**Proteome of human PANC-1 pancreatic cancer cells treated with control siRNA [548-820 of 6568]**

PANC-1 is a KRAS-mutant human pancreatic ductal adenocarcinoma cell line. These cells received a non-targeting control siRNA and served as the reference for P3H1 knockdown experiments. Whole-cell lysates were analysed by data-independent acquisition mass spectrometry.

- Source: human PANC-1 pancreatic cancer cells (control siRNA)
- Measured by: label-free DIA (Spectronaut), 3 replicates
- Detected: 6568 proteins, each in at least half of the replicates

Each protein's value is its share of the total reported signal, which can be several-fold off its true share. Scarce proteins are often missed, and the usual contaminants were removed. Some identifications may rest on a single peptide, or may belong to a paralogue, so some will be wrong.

548. CFL2 Cofilin-2 [Q9Y281]: 310 ppm
549. BLVRA Biliverdin reductase A [P53004]: 310 ppm
550. GART Trifunctional purine biosynthetic protein adenosine-3 [P22102]: 310 ppm
551. RAC1 Ras-related C3 botulinum toxin substrate 1 [P63000]: 310 ppm
552. SEC22B Vesicle-trafficking protein SEC22b [O75396]: 310 ppm
553. EIF5 Eukaryotic translation initiation factor 5 [P55010]: 310 ppm
554. TUBA1C Tubulin alpha-1C chain [Q9BQE3]: 310 ppm
555. ETFB Electron transfer flavoprotein subunit beta [P38117]: 310 ppm
556. CBX5 Chromobox protein homolog 5 [P45973]: 310 ppm
557. PSMC4 26S proteasome regulatory subunit 6B [P43686]: 310 ppm
558. ATP5F1C ATP synthase F(1) complex subunit gamma, mitochondrial [P36542]: 310 ppm
559. NUDC Nuclear migration protein nudC [Q9Y266]: 310 ppm
560. LMAN2 Vesicular integral-membrane protein VIP36 [Q12907]: 310 ppm
561. MCM2 DNA replication licensing factor MCM2 [P49736]: 310 ppm
562. CAPZA2 F-actin-capping protein subunit alpha-2 [P47755]: 310 ppm
563. SRP9 Signal recognition particle 9 kDa protein [P49458]: 300 ppm
564. DHX15 ATP-dependent RNA helicase DHX15 [O43143]: 300 ppm
565. PSMA1 Proteasome subunit alpha type-1 [P25786]: 300 ppm
566. RAB6A Ras-related protein Rab-6A [P20340]: 300 ppm
567. ACOT7 Cytosolic acyl coenzyme A thioester hydrolase [O00154]: 300 ppm
568. HINT1 Adenosine 5'-monophosphoramidase HINT1 [P49773]: 300 ppm
569. ARCN1 Coatomer subunit delta [P48444]: 300 ppm
570. ABCF1 ATP-binding cassette sub-family F member 1 [Q8NE71]: 300 ppm
571. PSMC5 26S proteasome regulatory subunit 8 [P62195]: 300 ppm
572. PDCD5 Programmed cell death protein 5 [O14737]: 300 ppm
573. SLC25A18 Mitochondrial glutamate carrier 2 [Q9H1K4]: 300 ppm
574. SEPTIN2 Septin-2 [Q15019]: 300 ppm
575. EPHA2 Ephrin type-A receptor 2 [P29317]: 300 ppm
576. PABPC4 Polyadenylate-binding protein 4 [Q13310]: 300 ppm
577. RPN2 Dolichyl-diphosphooligosaccharide--protein glycosyltransferase subunit 2 [P04844]: 300 ppm
578. ANPEP Aminopeptidase N [P15144]: 300 ppm
579. NDUFAF1 Complex I intermediate-associated protein 30, mitochondrial [Q9Y375]: 290 ppm
580. CAT Catalase [P04040]: 290 ppm
581. SMC3 Structural maintenance of chromosomes protein 3 [Q9UQE7]: 290 ppm
582. MARS1 Methionine--tRNA ligase, cytoplasmic [P56192]: 290 ppm
583. PCMT1 Protein-L-isoaspartate(D-aspartate) O-methyltransferase [P22061]: 290 ppm
584. PSME1 Proteasome activator complex subunit 1 [Q06323]: 290 ppm
585. KIF23 Kinesin-like protein KIF23 [Q02241]: 290 ppm
586. TPM1 Tropomyosin alpha-1 chain [P09493]: 290 ppm
587. H1-3 Histone H1.3 [P16402]: 290 ppm
588. API5 Apoptosis inhibitor 5 [Q9BZZ5]: 290 ppm
589. LGALS3 Galectin-3 [P17931]: 290 ppm
590. PSMC6 26S proteasome regulatory subunit 10B [P62333]: 290 ppm
591. SSBP1 Single-stranded DNA-binding protein, mitochondrial [Q04837]: 290 ppm
592. NPEPPS Puromycin-sensitive aminopeptidase [P55786]: 290 ppm
593. COPG1 Coatomer subunit gamma-1 [Q9Y678]: 290 ppm
594. UFM1 Ubiquitin-fold modifier 1 [P61960]: 290 ppm
595. SNRPA1 U2 small nuclear ribonucleoprotein A' [P09661]: 290 ppm
596. MACROH2A1 Core histone macro-H2A.1 [O75367]: 290 ppm
597. PSMC3 26S proteasome regulatory subunit 6A [P17980]: 290 ppm
598. HNRNPAB Heterogeneous nuclear ribonucleoprotein A/B [Q99729]: 290 ppm
599. RAB5C Ras-related protein Rab-5C [P51148]: 290 ppm
600. RAB2A Ras-related protein Rab-2A [P61019]: 290 ppm
601. YWHAH 14-3-3 protein eta [Q04917]: 290 ppm
602. PSMD14 26S proteasome non-ATPase regulatory subunit 14 [O00487]: 280 ppm
603. DYNC1LI2 Cytoplasmic dynein 1 light intermediate chain 2 [O43237]: 280 ppm
604. UBE2I SUMO-conjugating enzyme UBC9 [P63279]: 280 ppm
605. ARPC2 Actin-related protein 2/3 complex subunit 2 [O15144]: 280 ppm
606. IMPA1 Inositol monophosphatase 1 [P29218]: 280 ppm
607. EIF3G Eukaryotic translation initiation factor 3 subunit G [O75821]: 280 ppm
608. ACLY ATP-citrate synthase [P53396]: 280 ppm
609. OTUB1 Ubiquitin thioesterase OTUB1 [Q96FW1]: 280 ppm
610. RHOG Rho-related GTP-binding protein RhoG [P84095]: 280 ppm
611. ATP5PO ATP synthase peripheral stalk subunit OSCP, mitochondrial [P48047]: 280 ppm
612. ITGA2 Integrin alpha-2 [P17301]: 280 ppm
613. PSMB4 Proteasome subunit beta type-4 [P28070]: 280 ppm
614. RARS1 Arginine--tRNA ligase, cytoplasmic [P54136]: 280 ppm
615. ORC5 Origin recognition complex subunit 5 [O43913]: 280 ppm
616. DDX46 Probable ATP-dependent RNA helicase DDX46 [Q7L014]: 280 ppm
617. SPCS3 Signal peptidase complex subunit 3 [P61009]: 280 ppm
618. BZW1 eIF5-mimic protein 2 [Q7L1Q6]: 280 ppm
619. MCM5 DNA replication licensing factor MCM5 [P33992]: 280 ppm
620. CSE1L Exportin-2 [P55060]: 280 ppm
621. CERS2 Ceramide synthase 2 [Q96G23]: 280 ppm
622. VTA1 Vacuolar protein sorting-associated protein VTA1 homolog [Q9NP79]: 270 ppm
623. GMPS GMP synthase [glutamine-hydrolyzing] [P49915]: 270 ppm
624. SSRP1 FACT complex subunit SSRP1 [Q08945]: 270 ppm
625. CARS1 Cysteine--tRNA ligase, cytoplasmic [P49589]: 270 ppm
626. TARDBP TAR DNA-binding protein 43 [Q13148]: 270 ppm
627. FABP5 Fatty acid-binding protein 5 [Q01469]: 270 ppm
628. HARS1 Histidine--tRNA ligase, cytoplasmic [P12081]: 270 ppm
629. SPTAN1 Spectrin alpha chain, non-erythrocytic 1 [Q13813]: 270 ppm
630. ENDOD1 Endonuclease domain-containing 1 protein [O94919]: 270 ppm
631. PDCD6IP Programmed cell death 6-interacting protein [Q8WUM4]: 270 ppm
632. MAP4 Microtubule-associated protein 4 [P27816]: 270 ppm
633. FARSB Phenylalanine--tRNA ligase beta subunit [Q9NSD9]: 270 ppm
634. IRAK4 Interleukin-1 receptor-associated kinase 4 [Q9NWZ3]: 270 ppm
635. RPL32 Large ribosomal subunit protein eL32 [P62910]: 270 ppm
636. KNTC1 Kinetochore-associated protein 1 [P50748]: 270 ppm
637. IARS1 Isoleucine--tRNA ligase, cytoplasmic [P41252]: 270 ppm
638. RPL17 Large ribosomal subunit protein uL22 [P18621]: 270 ppm
639. TMED9 Transmembrane emp24 domain-containing protein 9 [Q9BVK6]: 270 ppm
640. CNBP CCHC-type zinc finger nucleic acid binding protein [P62633]: 270 ppm
641. RHEB GTP-binding protein Rheb [Q15382]: 270 ppm
642. PGM1 Phosphoglucomutase-1 [P36871]: 270 ppm
643. APRT Adenine phosphoribosyltransferase [P07741]: 270 ppm
644. ILF3 Interleukin enhancer-binding factor 3 [Q12906]: 270 ppm
645. FARSA Phenylalanine--tRNA ligase alpha subunit [Q9Y285]: 270 ppm
646. B3GALNT2 UDP-GalNAc:beta-1,3-N-acetylgalactosaminyltransferase 2 [Q8NCR0]: 270 ppm
647. ACADM Medium-chain specific acyl-CoA dehydrogenase, mitochondrial [P11310]: 260 ppm
648. CTSB Cathepsin B [P07858]: 260 ppm
649. VARS1 Valine--tRNA ligase [P26640]: 260 ppm
650. STT3A Dolichyl-diphosphooligosaccharide--protein glycosyltransferase subunit STT3A [P46977]: 260 ppm
651. PSMB7 Proteasome subunit beta type-7 [Q99436]: 260 ppm
652. NAMPT Nicotinamide phosphoribosyltransferase [P43490]: 260 ppm
653. REEP5 Receptor expression-enhancing protein 5 [Q00765]: 260 ppm
654. SUMO3 Small ubiquitin-related modifier 3 [P55854]: 260 ppm
655. EIF4E Eukaryotic translation initiation factor 4E [P06730]: 260 ppm
656. NT5E 5'-nucleotidase [P21589]: 260 ppm
657. SNRPGP15/SNRPG Putative small nuclear ribonucleoprotein G-like protein 15 [A8MWD9]: 260 ppm
658. EFHD2 EF-hand domain-containing protein D2 [Q96C19]: 260 ppm
659. TUBB8 Tubulin beta-8 chain [Q3ZCM7]: 260 ppm
660. UBE2L3 Ubiquitin-conjugating enzyme E2 L3 [P68036]: 260 ppm
661. LARP4 La-related protein 4 [Q71RC2]: 260 ppm
662. DDAH1 N(G),N(G)-dimethylarginine dimethylaminohydrolase 1 [O94760]: 260 ppm
663. PFDN2 Prefoldin subunit 2 [Q9UHV9]: 260 ppm
664. HADHB Trifunctional enzyme subunit beta, mitochondrial [P55084]: 260 ppm
665. ACTL6A Actin-like protein 6A [O96019]: 260 ppm
666. SCP2 Sterol carrier protein 2 [P22307]: 260 ppm
667. AKT1 RAC-alpha serine/threonine-protein kinase [P31749]: 260 ppm
668. DYNC1H1 Cytoplasmic dynein 1 heavy chain 1 [Q14204]: 260 ppm
669. HMGB3 High mobility group protein B3 [O15347]: 260 ppm
670. ATP5PD ATP synthase peripheral stalk subunit d, mitochondrial [O75947]: 260 ppm
671. BIN1 Myc box-dependent-interacting protein 1 [O00499]: 260 ppm
672. VBP1 Prefoldin subunit 3 [P61758]: 260 ppm
673. RANGAP1 Ran GTPase-activating protein 1 [P46060]: 260 ppm
674. SMCHD1 Structural maintenance of chromosomes flexible hinge domain-containing protein 1 [A6NHR9]: 260 ppm
675. CPT1A Carnitine O-palmitoyltransferase 1, liver isoform [P50416]: 250 ppm
676. CAPRIN1 Caprin-1 [Q14444]: 250 ppm
677. CSTB Cystatin-B [P04080]: 250 ppm
678. PSMA3 Proteasome subunit alpha type-3 [P25788]: 250 ppm
679. AP2A1 AP-2 complex subunit alpha-1 [O95782]: 250 ppm
680. ABCF2 ATP-binding cassette sub-family F member 2 [Q9UG63]: 250 ppm
681. LAP3 Cytosol aminopeptidase [P28838]: 250 ppm
682. ACTR1B Beta-centractin [P42025]: 250 ppm
683. DCTN2 Dynactin subunit 2 [Q13561]: 250 ppm
684. TRIP12 E3 ubiquitin-protein ligase TRIP12 [Q14669]: 250 ppm
685. GSPT1 Eukaryotic peptide chain release factor GTP-binding subunit ERF3A [P15170]: 250 ppm
686. ECHS1 Enoyl-CoA hydratase, mitochondrial [P30084]: 250 ppm
687. COPZ1 Coatomer subunit zeta-1 [P61923]: 250 ppm
688. NIT2 Omega-amidase NIT2 [Q9NQR4]: 250 ppm
689. VAT1 Synaptic vesicle membrane protein VAT-1 homolog [Q99536]: 250 ppm
690. EIF3J Eukaryotic translation initiation factor 3 subunit J [O75822]: 250 ppm
691. TMX1 Thioredoxin-related transmembrane protein 1 [Q9H3N1]: 250 ppm
692. ZYX Zyxin [Q15942]: 250 ppm
693. DLD Dihydrolipoyl dehydrogenase, mitochondrial [P09622]: 250 ppm
694. AGO1 Protein argonaute-1 [Q9UL18]: 250 ppm
695. TOMM70 Mitochondrial import receptor subunit TOM70 [O94826]: 250 ppm
696. SLC7A5 Large neutral amino acids transporter small subunit 1 [Q01650]: 250 ppm
697. ALDH1A3 Retinaldehyde dehydrogenase 3 [P47895]: 250 ppm
698. PDAP1 28 kDa heat- and acid-stable phosphoprotein [Q13442]: 250 ppm
699. CDK1 Cyclin-dependent kinase 1 [P06493]: 250 ppm
700. NSDHL Sterol-4-alpha-carboxylate 3-dehydrogenase, decarboxylating [Q15738]: 250 ppm
701. PDCD11 Protein RRP5 homolog [Q14690]: 250 ppm
702. PRPS1 Ribose-phosphate pyrophosphokinase 1 [P60891]: 250 ppm
703. BAG2 BAG family molecular chaperone regulator 2 [O95816]: 250 ppm
704. ANXA7 Annexin A7 [P20073]: 250 ppm
705. MTPN Myotrophin [P58546]: 250 ppm
706. CLTCL1 Clathrin heavy chain 2 [P53675]: 250 ppm
707. AKAP12 A-kinase anchor protein 12 [Q02952]: 250 ppm
708. RBM8A RNA-binding protein 8A [Q9Y5S9]: 240 ppm
709. AKT2 RAC-beta serine/threonine-protein kinase [P31751]: 240 ppm
710. SNX3 Sorting nexin-3 [O60493]: 240 ppm
711. DNAJC9 DnaJ homolog subfamily C member 9 [Q8WXX5]: 240 ppm
712. SMC1A Structural maintenance of chromosomes protein 1A [Q14683]: 240 ppm
713. GSTM3 Glutathione S-transferase Mu 3 [P21266]: 240 ppm
714. LIMA1 LIM domain and actin-binding protein 1 [Q9UHB6]: 240 ppm
715. NSFL1C NSFL1 cofactor p47 [Q9UNZ2]: 240 ppm
716. CHORDC1 Cysteine and histidine-rich domain-containing protein 1 [Q9UHD1]: 240 ppm
717. PDHA1 Pyruvate dehydrogenase E1 component subunit alpha, somatic form, mitochondrial [P08559]: 240 ppm
718. BOLA2 BolA-like protein 2 [Q9H3K6]: 240 ppm
719. CAPG Macrophage-capping protein [P40121]: 240 ppm
720. WDR77 Methylosome protein WDR77 [Q9BQA1]: 240 ppm
721. MACF1 Microtubule-actin cross-linking factor 1, isoforms 1/2/3/4/5 [Q9UPN3]: 240 ppm
722. HNRNPH3 Heterogeneous nuclear ribonucleoprotein H3 [P31942]: 240 ppm
723. RTCB RNA-splicing ligase RtcB homolog [Q9Y3I0]: 240 ppm
724. EIF4G1 Eukaryotic translation initiation factor 4 gamma 1 [Q04637]: 240 ppm
725. NAA15 N-alpha-acetyltransferase 15, NatA auxiliary subunit [Q9BXJ9]: 240 ppm
726. RAB1A Ras-related protein Rab-1A [P62820]: 240 ppm
727. NUTF2 Nuclear transport factor 2 [P61970]: 240 ppm
728. PSMD4 26S proteasome non-ATPase regulatory subunit 4 [P55036]: 240 ppm
729. ARL8A ADP-ribosylation factor-like protein 8A [Q96BM9]: 240 ppm
730. SEC61B Protein transport protein Sec61 subunit beta [P60468]: 240 ppm
731. DPYSL2 Dihydropyrimidinase-related protein 2 [Q16555]: 240 ppm
732. SLC30A1 Proton-coupled zinc antiporter SLC30A1 [Q9Y6M5]: 240 ppm
733. HMGB2 High mobility group protein B2 [P26583]: 240 ppm
734. IDE Insulin-degrading enzyme [P14735]: 240 ppm
735. HDLBP Vigilin [Q00341]: 240 ppm
736. SRP68 Signal recognition particle subunit SRP68 [Q9UHB9]: 240 ppm
737. TPD52L2 Tumor protein D54 [O43399]: 230 ppm
738. MRPL12 Large ribosomal subunit protein bL12m [P52815]: 230 ppm
739. VPS26A Vacuolar protein sorting-associated protein 26A [O75436]: 230 ppm
740. PSMB5 Proteasome subunit beta type-5 [P28074]: 230 ppm
741. VAPA Vesicle-associated membrane protein-associated protein A [Q9P0L0]: 230 ppm
742. AIMP1 Aminoacyl tRNA synthase complex-interacting multifunctional protein 1 [Q12904]: 230 ppm
743. DNAJB1 DnaJ homolog subfamily B member 1 [P25685]: 230 ppm
744. GRHPR Glyoxylate reductase/hydroxypyruvate reductase [Q9UBQ7]: 230 ppm
745. SRRT Serrate RNA effector molecule homolog [Q9BXP5]: 230 ppm
746. HRH4 Histamine H4 receptor [Q9H3N8]: 230 ppm
747. RCC1 Regulator of chromosome condensation [P18754]: 230 ppm
748. ECHDC1 Ethylmalonyl-CoA decarboxylase [Q9NTX5]: 230 ppm
749. GOT2 Aspartate aminotransferase, mitochondrial [P00505]: 230 ppm
750. TGM2 Protein-glutamine gamma-glutamyltransferase 2 [P21980]: 230 ppm
751. DEK Protein DEK [P35659]: 230 ppm
752. NOP14 Nucleolar protein 14 [P78316]: 230 ppm
753. AARS1 Alanine--tRNA ligase, cytoplasmic [P49588]: 230 ppm
754. MCM7 DNA replication licensing factor MCM7 [P33993]: 230 ppm
755. GLOD4 Glyoxalase domain-containing protein 4 [Q9HC38]: 230 ppm
756. MYH11 Myosin-11 [P35749]: 230 ppm
757. PRMT5 Protein arginine N-methyltransferase 5 [O14744]: 230 ppm
758. HNRNPA0 Heterogeneous nuclear ribonucleoprotein A0 [Q13151]: 230 ppm
759. H2BC26 Histone H2B type 3-B [Q8N257]: 230 ppm
760. SARS1 Serine--tRNA ligase, cytoplasmic [P49591]: 230 ppm
761. LUC7L2 Putative RNA-binding protein Luc7-like 2 [Q9Y383]: 230 ppm
762. BTF3 Transcription factor BTF3 [P20290]: 230 ppm
763. COX5A Cytochrome c oxidase subunit 5A, mitochondrial [P20674]: 230 ppm
764. EIF3L Eukaryotic translation initiation factor 3 subunit L [Q9Y262]: 230 ppm
765. CA8 Carbonic anhydrase-related protein [P35219]: 230 ppm
766. HNRNPUL2 Heterogeneous nuclear ribonucleoprotein U-like protein 2 [Q1KMD3]: 230 ppm
767. RPL38 Large ribosomal subunit protein eL38 [P63173]: 230 ppm
768. GTF2I General transcription factor II-I [P78347]: 230 ppm
769. KIF21A Kinesin-like protein KIF21A [Q7Z4S6]: 230 ppm
770. PSMB3 Proteasome subunit beta type-3 [P49720]: 230 ppm
771. MFGE8 Lactadherin [Q08431]: 230 ppm
772. PAK2 Serine/threonine-protein kinase PAK 2 [Q13177]: 230 ppm
773. PRSS23 Serine protease 23 [O95084]: 230 ppm
774. POR NADPH--cytochrome P450 reductase [P16435]: 230 ppm
775. PEPD Xaa-Pro dipeptidase [P12955]: 230 ppm
776. PDCD6 Programmed cell death protein 6 [O75340]: 230 ppm
777. MCU Calcium uniporter protein, mitochondrial [Q8NE86]: 230 ppm
778. TPR Nucleoprotein TPR [P12270]: 230 ppm
779. CAD Multifunctional protein CAD [P27708]: 230 ppm
780. DNAJB11 DnaJ homolog subfamily B member 11 [Q9UBS4]: 230 ppm
781. CSRP1 Cysteine and glycine-rich protein 1 [P21291]: 230 ppm
782. DBN1 Drebrin [Q16643]: 230 ppm
783. TXNDC12 Thioredoxin domain-containing protein 12 [O95881]: 230 ppm
784. CBX3 Chromobox protein homolog 3 [Q13185]: 230 ppm
785. ARPC5 Actin-related protein 2/3 complex subunit 5 [O15511]: 230 ppm
786. SUMO1 Small ubiquitin-related modifier 1 [P63165]: 220 ppm
787. IDH3A Isocitrate dehydrogenase [NAD] subunit alpha, mitochondrial [P50213]: 220 ppm
788. AK2 Adenylate kinase 2, mitochondrial [P54819]: 220 ppm
789. EIF3H Eukaryotic translation initiation factor 3 subunit H [O15372]: 220 ppm
790. CAVIN1 Caveolae-associated protein 1 [Q6NZI2]: 220 ppm
791. STOM Stomatin [P27105]: 220 ppm
792. MAPRE1 Microtubule-associated protein RP/EB family member 1 [Q15691]: 220 ppm
793. CORO1B Coronin-1B [Q9BR76]: 220 ppm
794. TCEA1 Transcription elongation factor A protein 1 [P23193]: 220 ppm
795. ANP32E Acidic leucine-rich nuclear phosphoprotein 32 family member E [Q9BTT0]: 220 ppm
796. CDK11B Cyclin-dependent kinase 11B [P21127]: 220 ppm
797. RECQL ATP-dependent DNA helicase Q1 [P46063]: 220 ppm
798. ALDH9A1 4-trimethylaminobutyraldehyde dehydrogenase [P49189]: 220 ppm
799. ACAT1 Acetyl-CoA acetyltransferase, mitochondrial [P24752]: 220 ppm
800. GRB2 Growth factor receptor-bound protein 2 [P62993]: 220 ppm
801. SNRPB Small nuclear ribonucleoprotein-associated proteins B and B' [P14678]: 220 ppm
802. DBI Acyl-CoA-binding protein [P07108]: 220 ppm
803. RTKN Rhotekin [Q9BST9]: 220 ppm
804. PPM1G Protein phosphatase 1G [O15355]: 220 ppm
805. PMM2 Phosphomannomutase 2 [O15305]: 220 ppm
806. LASP1 LIM and SH3 domain protein 1 [Q14847]: 220 ppm
807. ADRM1 Proteasomal ubiquitin receptor ADRM1 [Q16186]: 220 ppm
808. RALB Ras-related protein Ral-B [P11234]: 220 ppm
809. ESYT1 Extended synaptotagmin-1 [Q9BSJ8]: 220 ppm
810. STAT1 Signal transducer and activator of transcription 1-alpha/beta [P42224]: 220 ppm
811. GFPT1 Glutamine--fructose-6-phosphate aminotransferase [isomerizing] 1 [Q06210]: 220 ppm
812. UFD1 Ubiquitin recognition factor in ER-associated degradation protein 1 [Q92890]: 220 ppm
813. RPS10 Small ribosomal subunit protein eS10 [P46783]: 220 ppm
814. RPL21 Large ribosomal subunit protein eL21 [P46778]: 220 ppm
815. PNP Purine nucleoside phosphorylase [P00491]: 220 ppm
816. TNPO1 Transportin-1 [Q92973]: 220 ppm
817. ANXA4 Annexin A4 [P09525]: 220 ppm
818. PSAT1 Phosphoserine aminotransferase [Q9Y617]: 220 ppm
819. EIF3F Eukaryotic translation initiation factor 3 subunit F [O00303]: 220 ppm
820. IPO5 Importin-5 [O00410]: 210 ppm